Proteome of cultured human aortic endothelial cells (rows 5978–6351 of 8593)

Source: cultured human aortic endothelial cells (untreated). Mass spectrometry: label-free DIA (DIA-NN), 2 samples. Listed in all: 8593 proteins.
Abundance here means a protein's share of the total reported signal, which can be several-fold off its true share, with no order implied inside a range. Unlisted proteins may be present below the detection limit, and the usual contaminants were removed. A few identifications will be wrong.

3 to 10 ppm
- ATP-binding cassette sub-family A member 6 (ABCA6)
- Lysosomal cobalamin transporter ABCD4 (ABCD4)
- Actin-related protein 6 (ACTR6)
- Actin-related protein 8 (ACTR8)
- Probable inactive tRNA-specific adenosine deaminase-like protein 3 (ADAT3)
- Aftiphilin (AFTPH)
- Protein argonaute-3 (AGO3)
- Transcription factor Gibbin (AHDC1)
- AFG2-interacting ribosome maturation factor (AIRIM)
- 5-aminolevulinate synthase, non-specific, mitochondrial (ALAS1)
- Alsin (ALS2)
- Angiomotin-like protein 2 (AMOTL2)
- Ankyrin repeat domain-containing protein 11 (ANKRD11)
- Serine/threonine-protein phosphatase 6 regulatory ankyrin repeat subunit A (ANKRD28)
- Ankyrin repeat domain-containing protein 39 (ANKRD39)
- Ankyrin repeat domain-containing protein 40 (ANKRD40)
- Amyloid-beta A4 precursor protein-binding family A member 3 (APBA3)
- Rho GTPase-activating protein 12 (ARHGAP12)
- Rho GTPase-activating protein 22 (ARHGAP22)
- Rho GTPase-activating protein 23 (ARHGAP23)
- Rho GTPase-activating protein 27 (ARHGAP27)
- AT-rich interactive domain-containing protein 2 (ARID2)
- Armadillo-like helical domain-containing protein 3 (ARMH3)
- Arf-GAP with SH3 domain, ANK repeat and PH domain-containing protein 3 (ASAP3)
- Ankyrin repeat and SOCS box protein 6 (ASB6)
- Argininosuccinate synthase (ASS1)
- Serine/threonine-protein kinase ATR (ATR)
- B-cell CLL/lymphoma 7 protein family member B (BCL7B)
- Protein bicaudal D homolog 1 (BICD1)
- Baculoviral IAP repeat-containing protein 2 (BIRC2)
- Bridge-like lipid transfer protein family member 2 (BLTP2)
- Bone morphogenetic protein 1 (BMP1)
- BolA-like protein 3 (BOLA3)
- Bromodomain-containing protein 2 (BRD2)
- Bromodomain-containing protein 8 (BRD8)
- BSD domain-containing protein 1 (BSDC1)
- BTB/POZ domain-containing protein 19 (BTBD19)
- UPF0711 protein C18orf21 (C18orf21)
- Complement C1r subcomponent (C1R)
- Uncharacterized protein C6orf47 (C6orf47)
- Bombesin receptor-activated protein C6orf89 (C6orf89)
- Carbonic anhydrase 13 (CA13)
- Caspase activity and apoptosis inhibitor 1 (CAAP1)
- Splicing factor Cactin (CACTIN)
- F-actin-uncapping protein LRRC16A (CARMIL1)
- Caspase-8 (CASP8)
- Coiled-coil domain-containing protein 40 (CCDC40)
- Thyroid transcription factor 1-associated protein 26 (CCDC59)
- Centrosomal protein CCDC61 (CCDC61)
- Protein Daple (CCDC88C)
- Cerebral cavernous malformations 2 protein (CCM2)
- Cyclin-D1-binding protein 1 (CCNDBP1)
- Cyclin-T1 (CCNT1)
- CD82 antigen (CD82)
- Cyclin-dependent kinase 13 (CDK13)
- Chromodomain Y-like protein (CDYL)
- Chromodomain Y-like protein 2 (CDYL2)
- Centrosomal protein of 41 kDa (CEP41)
- Centrosomal protein of 44 kDa (CEP44)
- Centrosomal protein of 68 kDa (CEP68)
- Centrosomal protein of 97 kDa (CEP97)
- Ceramide kinase (CERK)
- Ceramide synthase 1 (CERS1)
- Centrin-3 (CETN3)
- Cilia- and flagella-associated protein 298 (CFAP298)
- Chromatin assembly factor 1 subunit B (CHAF1B)
- Cysteine-rich hydrophobic domain-containing protein 2 (CHIC2)
- Choline kinase alpha (CHKA)
- Corepressor interacting with RBPJ 1 (CIR1)
- Cip1-interacting zinc finger protein (CIZ1)
- Claudin domain-containing protein 1 (CLDND1)
- Cx9C motif-containing protein 4 (CMC4)
- CCR4-NOT transcription complex subunit 4 (CNOT4)
- CCR4-NOT transcription complex subunit 8 (CNOT8)
- Consortin (CNST)
- Collagen alpha-2(VI) chain (COL6A2)
- Coatomer subunit zeta-2 (COPZ2)
- Atypical kinase COQ8B, mitochondrial (COQ8B)
- Copine-5 (CPNE5)
- Peroxisomal carnitine O-octanoyltransferase (CROT)
- CREB-regulated transcription coactivator 2 (CRTC2)
- Alpha-catulin (CTNNAL1)
- Cullin-7 (CUL7)
- CXXC-type zinc finger protein 1 (CXXC1)
- Cytohesin-1 (CYTH1)
- DDB1- and CUL4-associated factor 1 (DCAF1)
- Probable ATP-dependent RNA helicase DDX60 (DDX60)
- DNA fragmentation factor subunit beta (DFFB)
- Diacylglycerol kinase zeta (DGKZ)
- Dehydrogenase/reductase SDR family member 11 (DHRS11)
- Probable ATP-dependent RNA helicase DHX35 (DHX35)
- DmX-like protein 1 (DMXL1)
- DnaJ homolog subfamily B member 2 (DNAJB2)
- DNL-type zinc finger protein (DNLZ)
- Docking protein 1 (DOK1)
- Zinc finger protein DPF3 (DPF3)
- Dipeptidyl peptidase 4 (DPP4)
- Desmoplakin (DSP)
- RNA/RNP complex-1-interacting phosphatase (DUSP11)
- Dynein light chain Tctex-type 3 (DYNLT3)
- EF-hand calcium-binding domain-containing protein 14 (EFCAB14)
- EH domain-binding protein 1-like protein 1 (EHBP1L1)
- Eukaryotic translation initiation factor 4E transporter (EIF4ENIF1)
- Elongator complex protein 6 (ELP6)
- Cytosolic endo-beta-N-acetylglucosaminidase (ENGASE)
- Epoxide hydrolase 4 (EPHX4)
- Epidermal growth factor receptor kinase substrate 8-like protein 2 (EPS8L2)
- DNA excision repair protein ERCC-1 (ERCC1)
- Protein phosphatase EYA3 (EYA3)
- Tissue factor (F3)
- Fatty acid desaturase 3 (FADS3)
- Membrane protein FAM174A (FAM174A)
- Protein FAM219A (FAM219A)
- Protein FAM98C (FAM98C)
- Prolyl endopeptidase FAP (FAP)
- F-box only protein 11 (FBXO11)
- F-box only protein 21 (FBXO21)
- F-box only protein 44 (FBXO44)
- F-BAR and double SH3 domains protein 1 (FCHSD1)
- Tyrosine-protein kinase Fes/Fps (FES)
- Fasciculation and elongation protein zeta-2 (FEZ2)
- FHF complex subunit HOOK-interacting protein 2B (FHIP2B)
- Ribitol 5-phosphate transferase FKRP (FKRP)
- Galactocerebrosidase (GALC)
- Gigaxonin (GAN)
- GAS2-like protein 1 (GAS2L1)
- Glutamine--fructose-6-phosphate aminotransferase [isomerizing] 2 (GFPT2)
- GTPase IMAP family member 2 (GIMAP2)
- DNA replication complex GINS protein PSF2 (GINS2)
- mRNA export factor GLE1 (GLE1)
- Glucocorticoid modulatory element-binding protein 1 (GMEB1)
- Glycerol-3-phosphate acyltransferase 4 (GPAT4)
- G patch domain-containing protein 11 (GPATCH11)
- G patch domain-containing protein 2 (GPATCH2)
- Golgi pH regulator A (GPR89A/GPR89B)
- Growth factor receptor-bound protein 14 (GRB14)
- Glutathione S-transferase A5 (GSTA5)
- Probable helicase with zinc finger domain (HELZ)
- Methyltransferase HEMK2 (HEMK2)
- Putative heat shock protein HSP 90-alpha A5 (HSP90AA5P)
- Heat shock protein beta-6 (HSPB6)
- ICOS ligand (ICOSLG)
- Intraflagellar transport protein 140 homolog (IFT140)
- Intraflagellar transport protein 56 (IFT56)
- INO80 complex subunit C (INO80C)
- Integrator complex subunit 6 (INTS6)
- Iron-sulfur cluster assembly 1 homolog, mitochondrial (ISCA1)
- Interferon-stimulated gene 20 kDa protein (ISG20)
- Interferon-stimulated 20 kDa exonuclease-like 2 (ISG20L2)
- BTB/POZ domain-containing protein KCTD9 (KCTD9)
- KH homology domain-containing protein 4 (KHDC4)
- Protein KHNYN (KHNYN)
- Dyslexia-associated protein KIAA0319-like protein (KIAA0319L)
- Sickle tail protein homolog (KIAA1217)
- UPF0606 protein KIAA1549L (KIAA1549L)
- Kinesin-like protein KIF14 (KIF14)
- Kinesin-like protein KIF3A (KIF3A)
- Kinesin-like protein KIF3C (KIF3C/KIF3B)
- Kelch-like protein 11 (KLHL11)
- Histone-lysine N-methyltransferase 2D (KMT2D)
- Lysine-rich nucleolar protein 1 (KNOP1)
- Laminin subunit beta-3 (LAMB3)
- Laminin subunit gamma-2 (LAMC2)
- Serine/threonine-protein kinase LATS2 (LATS2)
- LIM domain-binding protein 2 (LDB2)
- Low-density lipoprotein receptor (LDLR)
- LIM domain-containing protein 2 (LIMD2)
- Leucine-rich repeat and calponin homology domain-containing protein 4 (LRCH4)
- Leucine-rich repeats and immunoglobulin-like domains protein 1 (LRIG1)
- Prolow-density lipoprotein receptor-related protein 1 (LRP1)
- MAP kinase-activated protein kinase 3 (MAPKAPK3)
- Methionine--tRNA ligase, mitochondrial (MARS2)
- MAU2 chromatid cohesion factor homolog (MAU2)
- Mediator of RNA polymerase II transcription subunit 13 (MED13)
- Mediator of RNA polymerase II transcription subunit 4 (MED4)
- Myocyte-specific enhancer factor 2C (MEF2C)
- Hepatocyte growth factor receptor (MET)
- Ribosome assembly protein METTL17, mitochondrial (METTL17)
- tRNA N(3)-cytidine methyltransferase METTL2A (METTL2A)
- tRNA N(3)-cytidine methyltransferase METTL2B (METTL2B/METTL2A)
- Alpha-1,3-mannosyl-glycoprotein 4-beta-N-acetylglucosaminyltransferase B (MGAT4B)
- Methylated-DNA--protein-cysteine methyltransferase (MGMT)
- Max-like protein X (MLX)
- MLX-interacting protein (MLXIP)
- Methylmalonic aciduria type A protein, mitochondrial (MMAA)
- Vacuolar fusion protein MON1 homolog B (MON1B)
- rRNA methyltransferase 1, mitochondrial (MRM1)
- Small ribosomal subunit protein bS18m (MRPS18C)
- 5-formyltetrahydrofolate cyclo-ligase (MTHFS)
- Methenyltetrahydrofolate synthase domain-containing protein (MTHFSD)
- Microtubule-associated tumor suppressor 1 (MTUS1)
- Mitotic-spindle organizing protein 2A (MZT2A)
- NEDD4-binding protein 1 (N4BP1)
- NADH dehydrogenase [ubiquinone] flavoprotein 3, mitochondrial (NDUFV3)
- Nuclear factor of activated T-cells, cytoplasmic 2 (NFATC2)
- Non-homologous end-joining factor 1 (NHEJ1)
- NK-tumor recognition protein (NKTR)
- Nicotinamide/nicotinic acid mononucleotide adenylyltransferase 1 (NMNAT1)
- Nucleolar protein 8 (NOL8)
- Glucocorticoid receptor (NR3C1)
- Histone-lysine N-methyltransferase NSD2 (NSD2)
- Kinetochore-associated protein NSL1 homolog (NSL1)
- 5'-nucleotidase domain-containing protein 3 (NT5DC3)
- Iron-sulfur cluster transfer protein NUBPL (NUBPL)
- Diphosphoinositol polyphosphate phosphohydrolase 3-beta (NUDT11)
- 8-oxo-dGDP phosphatase NUDT18 (NUDT18)
- Kinetochore protein Nuf2 (NUF2)
- ORC ubiquitin ligase 1 (OBI1)
- 2-oxoglutarate and iron-dependent oxygenase domain-containing protein 3 (OGFOD3)
- Origin recognition complex subunit 4 (ORC4)
- Origin recognition complex subunit 5 (ORC5)
- Oxysterol-binding protein-related protein 2 (OSBPL2)
- Oxysterol-binding protein-related protein 7 (OSBPL7)
- Poly(ADP-ribose) glycohydrolase (PARG)
- Pre-B-cell leukemia transcription factor 2 (PBX2)
- Protocadherin gamma-C3 (PCDHGC3)
- cGMP-dependent 3',5'-cyclic phosphodiesterase (PDE2A)
- High affinity cAMP-specific and IBMX-insensitive 3',5'-cyclic phosphodiesterase 8A (PDE8A)
- Peptide deformylase, mitochondrial (PDF)
- All trans-polyprenyl-diphosphate synthase PDSS2 (PDSS2)
- PDZ domain-containing protein 8 (PDZD8)
- Peroxisomal ATPase PEX1 (PEX1)
- GPI inositol-deacylase (PGAP1)
- Phosphatase and actin regulator 2 (PHACTR2)
- PHD finger protein 10 (PHF10)
- Phosphorylase b kinase regulatory subunit alpha, skeletal muscle isoform (PHKA1)
- Pleckstrin homology-like domain family A member 1 (PHLDA1)
- Plakophilin-4 (PKP4)
- Urokinase-type plasminogen activator (PLAU)
- Polyisoprenoid diphosphate/phosphate phosphohydrolase PLPP6 (PLPP6)
- Plasmalemma vesicle-associated protein (PLVAP)
- Plexin-A3 (PLXNA3)
- Plexin-A4 (PLXNA4)
- Calcium-independent phospholipase A2-gamma (PNPLA8)
- Pogo transposable element with KRAB domain (POGK)
- DNA polymerase epsilon subunit 3 (POLE3)
- DNA polymerase epsilon subunit 4 (POLE4)
- DNA polymerase subunit gamma-1 (POLG)
- DNA-directed RNA polymerases I, II, and III subunit RPABC4 (POLR2K)
- DNA-directed RNA polymerase III subunit RPC10 (POLR3K)
- Putative beta-actin-like protein 3 (POTEKP)
- POU domain, class 2, transcription factor 1 (POU2F1)
- Peptidyl-prolyl cis-trans isomerase A-like 4C (PPIAL4C/PPIAL4G)
- Serine/threonine-protein phosphatase 4 regulatory subunit 3B (PPP4R3B)
- Protein phosphatase PTC7 homolog (PPTC7)
- Phosphatidylinositol 3,4,5-trisphosphate-dependent Rac exchanger 2 protein (PREX2)
- cAMP-dependent protein kinase type I-beta regulatory subunit (PRKAR1B)
- Pre-mRNA-splicing factor 18 (PRPF18)
- Proline-rich protein 12 (PRR12)
- Exopolyphosphatase PRUNE1 (PRUNE1)
- Peroxiredoxin-like 2C (PRXL2C)
- Proteasome subunit beta type-10 (PSMB10)
- Proteasome subunit beta type-9 (PSMB9)
- Prostacyclin synthase (PTGIS)
- Prostaglandin reductase 2 (PTGR2)
- Ras-related protein Rab-30 (RAB30)
- Rab-like protein 2A (RABL2A/RABL2B)
- Ran guanine nucleotide release factor (RANGRF)
- RB1-inducible coiled-coil protein 1 (RB1CC1)
- Ribosomal biogenesis factor (RBIS)
- RNA-binding protein 24 (RBM24/RBM38)
- RNA-binding motif protein, X-linked 2 (RBMX2)
- Recombining binding protein suppressor of hairless (RBPJ)
- Rabenosyn-5 (RBSN)
- RING finger and CHY zinc finger domain-containing protein 1 (RCHY1)
- Refilin-B (RFLNB)
- RAB6A-GEF complex partner protein 2 (RGP1)
- Rhomboid-related protein 4 (RHBDD1)
- Ribosomal oxygenase 2 (RIOX2)
- Receptor-interacting serine/threonine-protein kinase 3 (RIPK3)
- E3 ubiquitin-protein ligase RNF13 (RNF13)
- X-linked retinitis pigmentosa GTPase regulator (RPGR)
- Ribosomal protein S6 kinase alpha-1 (RPS6KA1)
- Pseudouridylate synthase RPUSD2 (RPUSD2)
- Selenocysteine insertion sequence-binding protein 2-like (SECISBP2L)
- Selenoprotein W (SELENOW)
- Histone-lysine N-methyltransferase SETD2 (SETD2)
- Histone-lysine N-methyltransferase SETDB1 (SETDB1)
- Histone-lysine N-methyltransferase SETMAR (SETMAR)
- Probable helicase senataxin (SETX)
- SAGA-associated factor 29 (SGF29)
- Small G protein signaling modulator 3 (SGSM3)
- SH2B adapter protein 3 (SH2B3)
- E3 ubiquitin-protein ligase SH3RF1 (SH3RF1)
- SH3 domain and tetratricopeptide repeat-containing protein 1 (SH3TC1)
- Single Ig IL-1-related receptor (SIGIRR)
- Paired amphipathic helix protein Sin3b (SIN3B)
- NAD-dependent protein deacetylase sirtuin-3, mitochondrial (SIRT3)
- Neutral amino acid transporter A (SLC1A4)
- Mitochondrial outer membrane protein SLC25A46 (SLC25A46)
- Solute carrier family 2, facilitated glucose transporter member 10 (SLC2A10)
- Solute carrier family 35 member B1 (SLC35B1)
- Sodium-coupled neutral amino acid symporter 1 (SLC38A1)
- Zinc transporter ZIP11 (SLC39A11)
- Schlafen family member 13 (SLFN13/SLFN11)
- Structural maintenance of chromosomes protein 6 (SMC6)
- E3 ubiquitin-protein ligase SMURF1 (SMURF1)
- Sushi, nidogen and EGF-like domain-containing protein 1 (SNED1)
- Smad nuclear-interacting protein 1 (SNIP1)
- Sorting nexin-19 (SNX19)
- Sorting nexin-24 (SNX24)
- Son of sevenless homolog 1 (SOS1)
- Transcription factor Sp3 (SP3)
- Spindlin interactor and repressor of chromatin-binding protein (SPINDOC)
- Signal peptide peptidase-like 2B (SPPL2B)
- Squalene monooxygenase (SQLE)
- SLIT-ROBO Rho GTPase-activating protein 1 (SRGAP1)
- Protein phosphatase Slingshot homolog 2 (SSH2)
- CMP-N-acetylneuraminate-beta-galactosamide-alpha-2,3-sialyltransferase 1 (ST3GAL1)
- CMP-N-acetylneuraminate-beta-galactosamide-alpha-2,3-sialyltransferase 2 (ST3GAL2)
- Beta-galactoside alpha-2,6-sialyltransferase 1 (ST6GAL1)
- Suppressor of tumorigenicity 7 protein (ST7)
- StAR-related lipid transfer protein 7, mitochondrial (STARD7)
- Striatin-interacting protein 2 (STRIP2)
- Syntaxin-11 (STX11)
- Syntaxin-binding protein 4 (STXBP4)
- SUN domain-containing ossification factor (SUCO)
- Small ubiquitin-related modifier 3 (SUMO3)
- Small vasohibin-binding protein (SVBP)
- Transcription initiation factor TFIID subunit 6 (TAF6)
- Transcription initiation factor TFIID subunit 9B (TAF9B)
- T-cell acute lymphocytic leukemia protein 1 (TAL1)
- Transport and Golgi organization protein 6 homolog (TANGO6)
- Tapasin-related protein (TAPBPL)
- TBC1 domain family member 20 (TBC1D20)
- TBC1 domain family member 22B (TBC1D22B)
- TBC1 domain family member 7 (TBC1D7)
- TBC1 domain family member 8 (TBC1D8)
- TBC1 domain family member 8B (TBC1D8B)
- Transcription factor 20 (TCF20)
- Transcription factor E2-alpha (TCF3)
- Tyrosyl-DNA phosphodiesterase 2 (TDP2)
- Tectonin beta-propeller repeat-containing protein 2 (TECPR2)
- Terminal nucleotidyltransferase 4B (TENT4B)
- Testis-expressed protein 2 (TEX2)
- Threonine synthase-like 1 (THNSL1)
- Transmembrane protein 223 (TMEM223)
- Transmembrane protein 41A (TMEM41A)
- Transmembrane protein 44 (TMEM44)
- DGAT1/2-independent enzyme synthesizing storage lipids (TMEM68)
- Transmembrane protein 9B (TMEM9B)
- Trimethyllysine dioxygenase, mitochondrial (TMLHE)
- Mitochondrial import receptor subunit TOM40B (TOMM40L)
- DNA topoisomerase 3-beta-1 (TOP3B)
- Tumor protein D52 (TPD52)
- Trafficking protein particle complex subunit 10 (TRAPPC10)
- Three-prime repair exonuclease 1 (TREX1)
- Zinc finger protein RFP (TRIM27)
- tRNA dimethylallyltransferase (TRIT1)
- Transient receptor potential cation channel subfamily M member 4 (TRPM4)
- Tsukushi (TSKU)
- 18S rRNA aminocarboxypropyltransferase (TSR3)
- Tetratricopeptide repeat protein 13 (TTC13)
- Tubulin beta-1 chain (TUBB1)
- Gamma-taxilin (TXLNG)
- Thioredoxin-interacting protein (TXNIP)
- Ubiquinol-cytochrome c reductase complex assembly factor 4 (UQCC4)
- Upstream stimulatory factor 1 (USF1)
- Ubiquitin carboxyl-terminal hydrolase 34 (USP34)
- Ventricular zone-expressed PH domain-containing protein homolog 1 (VEPH1)
- Vascular endothelial zinc finger 1 (VEZF1)
- Integrator complex assembly factor WDR73 (WDR73)
- Sialate:O-sulfotransferase 1 (WSCD1)
- Protein WWC3 (WWC3)
- YEATS domain-containing protein 4 (YEATS4)
- E3 SUMO-protein ligase ZBED1 (ZBED1)
- Probable ribonuclease ZC3H12C (ZC3H12C)
- Zinc finger CCHC-type and RNA-binding motif-containing protein 1 (ZCRB1)
- Palmitoyltransferase ZDHHC8 (ZDHHC8)
- Zinc finger E-box-binding homeobox 2 (ZEB2)
- AN1-type zinc finger protein 2B (ZFAND2B)
- Zinc finger CCCH-type with G patch domain-containing protein (ZGPAT)
- Zinc finger matrin-type protein 3 (ZMAT3)
- Zinc finger protein 512B (ZNF512B)